**ZMO0675, Transcriptional regulator, LysR family in Zymomonas mobilis**

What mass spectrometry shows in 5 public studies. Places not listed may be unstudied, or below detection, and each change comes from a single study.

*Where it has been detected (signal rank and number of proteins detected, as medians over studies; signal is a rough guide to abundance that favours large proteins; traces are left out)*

cultured cells — no. 1000 of 1600 (4 studies, 920 to 1000)

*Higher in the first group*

extracellular fraction (culture supernatant) of Zymomonas mobilis ZM4 expressing Caulobacter crescentus glycosyl hydrolase GH3 | cellobiose-adapted growth vs glucose growth | 2.3-fold (n=3)
anaerobic minimal-medium cultures of Zymomonas mobilis ZM4 grown on glucose | 6 h vs first sample during ammonium-limited shift to N2 fixation | 1.5-fold (n=3)
Zymomonas mobilis ZM4 cultures grown anaerobically | 25% hydrolysate vs minimal medium | 1.9-fold (n=3)
Zymomonas mobilis ZM4 cultures grown anaerobically | 50% hydrolysate vs minimal medium | 1.6-fold (n=3)
Zymomonas mobilis ZM4 cultures grown anaerobically | 100% hydrolysate vs minimal medium | 2.5-fold (n=3)